**ARHGEF10, Rho guanine nucleotide exchange factor 10, Chlorocebus sabaeus**

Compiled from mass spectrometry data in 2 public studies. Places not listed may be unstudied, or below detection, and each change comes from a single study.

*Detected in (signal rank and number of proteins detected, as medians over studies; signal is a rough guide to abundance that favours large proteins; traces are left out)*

  Vero E6 cells (Chlorocebus sabaeus with Severe acute respiratory syndrome coronavirus 2) — #4000 of 6100 (1 study)
  COS-7 cells — #4600 of 7900 (1 study)
  Vero E6 cells — #4200 of 6100 (1 study)